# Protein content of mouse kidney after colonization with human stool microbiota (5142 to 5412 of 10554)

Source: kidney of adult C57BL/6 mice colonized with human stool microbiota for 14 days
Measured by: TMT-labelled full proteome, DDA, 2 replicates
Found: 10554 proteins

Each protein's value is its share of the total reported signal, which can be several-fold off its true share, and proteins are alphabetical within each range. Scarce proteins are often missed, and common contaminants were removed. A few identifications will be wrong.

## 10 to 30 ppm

| symbol | name |
| --- | --- |
| Actr3b | Actin-related protein 3B |
| Actr8 | Actin-related protein 8 |
| Adgrg1 | Adhesion G-protein coupled receptor G1 |
| Adgrl3 | Adhesion G protein-coupled receptor L3 |
| Ahdc1 | Transcription factor Gibbin |
| Akap7 | A-kinase anchor protein 7 isoform gamma |
| Alg1 | Chitobiosyldiphosphodolichol beta-mannosyltransferase |
| Alkbh5 | RNA demethylase ALKBH5 |
| Anapc2 | Anaphase-promoting complex subunit 2 |
| Ankrd40 | Ankyrin repeat domain-containing protein 40 |
| Apba1 | Amyloid-beta A4 precursor protein-binding family A member 1 |
| Arg2 | Arginase-2, mitochondrial |
| Arhgap29 | Rho GTPase-activating protein 29 |
| Arhgap31 | Rho GTPase-activating protein 31 |
| Arhgap39 | Rho GTPase-activating protein 39 |
| Arhgef10l | Rho guanine nucleotide exchange factor 10-like protein |
| Arhgef33 | Rho guanine nucleotide exchange factor 33 |
| Arid2 | AT-rich interactive domain-containing protein 2 |
| Asb9 | Ankyrin repeat and SOCS box protein 9 |
| Atcay | Caytaxin |
| Atp11b | Phospholipid-transporting ATPase IF |
| Atp6v0a2 | V-type proton ATPase 116 kDa subunit a 2 |
| Atxn1 | Ataxin-1 |
| B4galt1 | Beta-1,4-galactosyltransferase 1 |
| Babam2 | BRISC and BRCA1-A complex member 2 |
| Bbs2 | BBSome complex member BBS2 |
| Bin3 | Bridging integrator 3 |
| Bles03 | UPF0696 protein C11orf68 homolog |
| Braf | Serine/threonine-protein kinase B-raf |
| Brinp1 | BMP/retinoic acid-inducible neural-specific protein 1 |
| Bspry | B box and SPRY domain-containing protein |
| Bst2 | Bone marrow stromal antigen 2 |
| Cabin1 | Calcineurin-binding protein 1 |
| Cckar | Cholecystokinin receptor type A |
| Ccm2 | Cerebral cavernous malformations protein 2 homolog |
| Ccnt1 | Cyclin-T1 |
| Cdh13 | Cadherin-13 |
| Cdk16 | Cyclin-dependent kinase 16 |
| Cetn3 | Centrin-3 |
| Cfap36 | Cilia- and flagella-associated protein 36 |
| Chd8 | Chromodomain-helicase-DNA-binding protein 8 |
| Ciao2b | Cytosolic iron-sulfur assembly component 2B |
| Cideb | Lipid transferase CIDEB |
| Clec4f | C-type lectin domain family 4 member F |
| Clvs1 | Clavesin-1 |
| Col6a6 | Collagen alpha-6(VI) chain |
| Commd10 | COMM domain-containing protein 10 |
| Cops8 | COP9 signalosome complex subunit 8 |
| Cox20 | Cytochrome c oxidase assembly protein COX20, mitochondrial |
| Cpne4 | Copine-4 |
| Ctbp2 | C-terminal-binding protein 2 |
| Cyld | Ubiquitin carboxyl-terminal hydrolase CYLD |
| Cyp4f13 | Cytochrome P450 CYP4F13 |
| Dagla | Diacylglycerol lipase-alpha |
| Dcp1a | mRNA-decapping enzyme 1A |
| Ddr1 | Epithelial discoidin domain-containing receptor 1 |
| Ddx56 | Probable ATP-dependent RNA helicase DDX56 |
| Dgki | Diacylglycerol kinase iota |
| Dguok | Deoxyguanosine kinase, mitochondrial |
| Dis3l | DIS3-like exonuclease 1 |
| Dock11 | Dedicator of cytokinesis protein 11 |
| Dpy19l1 | Protein C-mannosyl-transferase DPY19L1 |
| Eif2s3y | Eukaryotic translation initiation factor 2 subunit 3, Y-linked |
| Entpd2 | Ectonucleoside triphosphate diphosphohydrolase 2 |
| Epha4 | Ephrin type-A receptor 4 |
| Ero1b | ERO1-like protein beta |
| Espn | Espin |
| Etnk1 | Ethanolamine kinase 1 |
| Evc | EvC complex member EVC |
| Exosc5 | Exosome complex component RRP46 |
| Fabp7 | Fatty acid-binding protein, brain |
| Fads2 | Acyl-CoA 6-desaturase |
| Fam171a1 | Family with sequence similarity 171, member A1 |
| Fam20b | Glycosaminoglycan xylosylkinase |
| Fam210b | Protein FAM210B, mitochondrial |
| Fam76a | Protein FAM76A |
| Fbxo30 | F-box only protein 30 |
| Fchsd2 | F-BAR and double SH3 domains protein 2 |
| Fhl3 | Four and a half LIM domains protein 3 |
| FRRS1 | Ferric-chelate reductase 1 |
| Fsd1 | Fibronectin type III and SPRY domain-containing protein 1 |
| Fto | Alpha-ketoglutarate-dependent dioxygenase FTO |
| Gamt | Guanidinoacetate N-methyltransferase |
| Gjb1 | Gap junction beta-1 protein |
| Gna14 | Guanine nucleotide-binding protein subunit alpha-14 |
| Gpr107 | Protein GPR107 |
| Gria3 | Glutamate receptor 3 |
| Grin2a | Glutamate receptor ionotropic, NMDA 2A |
| Grk6 | G protein-coupled receptor kinase 6 |
| H1f10 | H1 histone family, member X |
| H2-L | H-2 class I histocompatibility antigen, L-D alpha chain |
| Hap1 | Huntingtin-associated protein 1 |
| Hapln4 | Hyaluronan and proteoglycan link protein 4 |
| Hdac11 | Histone deacetylase 11 |
| Hdac5 | Histone deacetylase 5 |
| Hmgcr | 3-hydroxy-3-methylglutaryl-coenzyme A reductase |
| Hsd3b2 | 3 beta-hydroxysteroid dehydrogenase/Delta 5-->4-isomerase type 2 |
| Ifitm3 | Interferon-induced transmembrane protein 3 |
| Ighg2c | Immunoglobulin heavy constant gamma 2C |
| Ighv1-31 | Immunoglobulin heavy variable 1-31 |
| Ikbip | Inhibitor of nuclear factor kappa-B kinase-interacting protein |
| Impact | Protein IMPACT |
| Irf6 | Interferon regulatory factor 6 |
| Itfg1 | T-cell immunomodulatory protein |
| Itga5 | Integrin alpha-5 |
| Itgal | Integrin alpha-L |
| Itgam | Integrin alpha-M |
| Jmy | Junction-mediating and -regulatory protein |
| Kcnma1 | Calcium-activated potassium channel subunit alpha-1 |
| Kcnn2 | Small conductance calcium-activated potassium channel protein 2 |
| Kdm2a | Lysine-specific demethylase 2A |
| Klk14 | Kallikrein-14 |
| Kpna2 | Importin subunit alpha-1 |
| Lamtor1 | Ragulator complex protein LAMTOR1 |
| Larp1b | La ribonucleoprotein 1B |
| Las1l | Ribosomal biogenesis protein LAS1L |
| Lpin2 | Phosphatidate phosphatase LPIN2 |
| Lrp1b | Low-density lipoprotein receptor-related protein 1B |
| Lrrc4b | Leucine-rich repeat-containing protein 4B |
| Lrrc8c | Volume-regulated anion channel subunit LRRC8C |
| Lsg1 | Large subunit GTPase 1 homolog |
| Man2b2 | Epididymis-specific alpha-mannosidase |
| Mbl1 | Mannose-binding protein A |
| Mepce | 7SK snRNA methylphosphate capping enzyme |
| Mfap1a | Microfibrillar-associated protein 1A |
| Mfge8 | Lactadherin |
| Mfsd1 | Lysosomal dipeptide transporter MFSD1 |
| Micall1 | MICAL-like protein 1 |
| Mief1 | Mitochondrial dynamics protein MID51 |
| Mindy3 | Ubiquitin carboxyl-terminal hydrolase MINDY-3 |
| Mlf2 | Myeloid leukemia factor 2 |
| Mrpl54 | Large ribosomal subunit protein mL54 |
| Mtg1 | Mitochondrial ribosome-associated GTPase 1 |
| Mto1 | 5-taurinomethyluridine-[tRNA] synthase subunit MTO1, mitochondrial |
| Mtx3 | Metaxin |
| Naa30 | N-alpha-acetyltransferase 30 |
| Nadk | NAD kinase |
| Nap1l5 | Nucleosome assembly protein 1-like 5 |
| Nelfcd | Negative elongation factor D |
| Nenf | Neudesin |
| Nfx1 | Transcriptional repressor NF-X1 |
| Nifk | MKI67 FHA domain-interacting nucleolar phosphoprotein |
| Nmd3 | 60S ribosomal export protein NMD3 |
| Nme7 | Nucleoside diphosphate kinase homolog 7 |
| Nob1 | RNA-binding protein NOB1 |
| Npr1 | Atrial natriuretic peptide receptor 1 |
| Npr3 | Atrial natriuretic peptide receptor 3 |
| Ntrk3 | NT-3 growth factor receptor |
| Nubp2 | Cytosolic Fe-S cluster assembly factor NUBP2 |
| Nudt10 | Diphosphoinositol polyphosphate phosphohydrolase 3-alpha |
| Nup62 | Nuclear pore glycoprotein p62 |
| Ophn1 | Oligophrenin-1 |
| Pabpn1 | Polyadenylate-binding protein 2 |
| Parg | Poly(ADP-ribose) glycohydrolase |
| Parvb | Beta-parvin |
| Patl1 | Protein PAT1 homolog 1 |
| Pbdc1 | Protein PBDC1 |
| Pbxip1 | Pre-B-cell leukemia transcription factor-interacting protein 1 |
| Pcdh19 | Protocadherin-19 |
| Pcdh7 | Protocadherin 7 |
| Pcnx1 | Pecanex-like protein 1 |
| Pde4d | 3',5'-cyclic-AMP phosphodiesterase 4D |
| Pde8a | High affinity cAMP-specific and IBMX-insensitive 3',5'-cyclic phosphodiesterase 8A |
| Pex10 | Peroxisome biogenesis factor 10 |
| Phip | PH-interacting protein |
| Pitpnm2 | Membrane-associated phosphatidylinositol transfer protein 2 |
| Plch2 | 1-phosphatidylinositol 4,5-bisphosphate phosphodiesterase eta-2 |
| Plekha2 | Pleckstrin homology domain-containing family A member 2 |
| Plekho2 | Pleckstrin homology domain-containing family O member 2 |
| Polr3e | DNA-directed RNA polymerase III subunit RPC5 |
| Pop1 | Processing of 1, ribonuclease P/MRP family, (S. cerevisiae) |
| Ppih | Peptidyl-prolyl cis-trans isomerase H |
| Ppil4 | Peptidyl-prolyl cis-trans isomerase-like 4 |
| Ppp1cc | Serine/threonine-protein phosphatase PP1-gamma catalytic subunit |
| Ppp1r13b | Apoptosis-stimulating of p53 protein 1 |
| Pqbp1 | Polyglutamine-binding protein 1 |
| Ptges | Prostaglandin E synthase |
| Ptgs1 | Prostaglandin G/H synthase 1 |
| Pth1r | Parathyroid hormone/parathyroid hormone-related peptide receptor |
| Q5EBG8 | Uncharacterized protein C1orf50 homolog |
| Q9CYI0 | Protein Njmu-R1 |
| Q9D937 | Uncharacterized protein C11orf98 homolog |
| Rab13 | Ras-related protein Rab-13 |
| Rab3il1 | Guanine nucleotide exchange factor for Rab-3A |
| Rbms1 | RNA-binding motif, single-stranded-interacting protein 1 |
| Rbmxl1 | RNA binding motif protein, X-linked-like-1 |
| Reep1 | Receptor expression-enhancing protein 1 |
| Reep2 | Receptor expression-enhancing protein 2 |
| Retreg1 | Reticulophagy regulator 1 |
| Rftn1 | Raftlin |
| Rfx1 | MHC class II regulatory factor RFX1 |
| Rgs14 | Regulator of G-protein signaling 14 |
| Rilp | Rab-interacting lysosomal protein |
| Rnf25 | E3 ubiquitin-protein ligase RNF25 |
| Rnps1 | RNA-binding protein with serine-rich domain 1 |
| Rpf2 | Ribosome production factor 2 homolog |
| Rprd1a | Regulation of nuclear pre-mRNA domain-containing protein 1A |
| Rps6ka2 | Ribosomal protein S6 kinase alpha-2 |
| Rps6kb1 | Ribosomal protein S6 kinase beta-1 |
| Rreb1 | Ras-responsive element-binding protein 1 |
| S100a4 | Protein S100-A4 |
| Sap130 | Histone deacetylase complex subunit SAP130 |
| Scaf1 | Splicing factor, arginine/serine-rich 19 |
| Scg3 | Secretogranin-3 |
| Scyl3 | Protein-associating with the carboxyl-terminal domain of ezrin |
| Sdf2l1 | Stromal cell-derived factor 2-like protein 1 |
| Sec14l1 | SEC14-like protein 1 |
| Sec16b | Protein transport protein Sec16B |
| Serpina3m | Serine protease inhibitor A3M |
| Serpine2 | Glia-derived nexin |
| Shroom4 | Protein Shroom4 |
| Slc1a5 | Neutral amino acid transporter B(0) |
| Slc22a23 | Solute carrier family 22 member 23 |
| Slc24a2 | Sodium/potassium/calcium exchanger 2 |
| Slc25a32 | Solute carrier family 25 member 32 |
| Slc30a5 | Proton-coupled zinc antiporter SLC30A5 |
| Slc34a3 | Sodium-dependent phosphate transport protein 2C |
| Slc39a6 | Zinc transporter ZIP6 |
| Slc5a6 | Sodium-dependent multivitamin transporter |
| Slc7a7 | Y+L amino acid transporter 1 |
| Slc9a6 | Sodium/hydrogen exchanger 6 |
| Smarcal1 | SWI/SNF-related matrix-associated actin-dependent regulator of chromatin subfamily A-like protein 1 |
| Smg9 | Nonsense-mediated mRNA decay factor SMG9 |
| Smim26 | Gene model 561, (NCBI) |
| Sort1 | Sortilin |
| Sowahb | Ankyrin repeat domain-containing protein SOWAHB |
| Sphk2 | Sphingosine kinase 2 |
| Spire1 | Protein spire homolog 1 |
| Ssbp1 | Single-stranded DNA-binding protein, mitochondrial |
| Stab2 | Stabilin-2 |
| Stim2 | Stromal interaction molecule 2 |
| Stk11 | Serine/threonine-protein kinase STK11 |
| Sugp2 | SURP and G-patch domain-containing protein 2 |
| Sult4a1 | Sulfotransferase 4A1 |
| Syvn1 | E3 ubiquitin-protein ligase synoviolin |
| Szrd1 | SUZ RNA-binding domain-containing |
| Tbc1d2b | TBC1 domain family member 2B |
| Tenm1 | Teneurin-1 |
| Thbd | Thrombomodulin |
| Tiam1 | Rho guanine nucleotide exchange factor TIAM1 |
| Tlk1 | Serine/threonine-protein kinase tousled-like 1 |
| Tm9sf1 | Transmembrane 9 superfamily member 1 |
| Tmem11 | Transmembrane protein 11, mitochondrial |
| Tmem168 | Transmembrane protein 168 |
| Tmem186 | Transmembrane protein 186 |
| Tmem208 | Transmembrane protein 208 |
| Tmem229a | Transmembrane protein 229A |
| Tmem245 | Transmembrane protein 245 |
| Toe1 | Target of EGR1 protein 1 |
| Trim9 | E3 ubiquitin-protein ligase TRIM9 |
| Tssc4 | U5 small nuclear ribonucleoprotein TSSC4 |
| Ubap1 | Ubiquitin-associated protein 1 |
| Unc119b | Protein unc-119 homolog B |
| Upf3b | UPF3 regulator of nonsense transcripts homolog B (yeast) |
| Utp18 | U3 small nucleolar RNA-associated protein 18 homolog |
| Utp20 | Small subunit processome component 20 homolog |
| Vldlr | Very low-density lipoprotein receptor |
| Wac | WW domain-containing adapter protein with coiled-coil |
| Wbp4 | WW domain-binding protein 4 |
| Wdr19 | WD repeat-containing protein 19 |
| Wdr3 | WD repeat-containing protein 3 |
| Wdr43 | WD repeat-containing protein 43 |
| Wdr5 | WD repeat-containing protein 5 |
| Wdtc1 | WD and tetratricopeptide repeats protein 1 |
| Wipf3 | WAS/WASL-interacting protein family member 3 |
| Wiz | Protein Wiz |
| Wwc1 | Protein KIBRA |
| Yes1 | Tyrosine-protein kinase Yes |
| Zcchc8 | Zinc finger CCHC domain-containing protein 8 |
| Znf365 | Protein ZNF365 |
| Znf830 | Zinc finger protein 830 |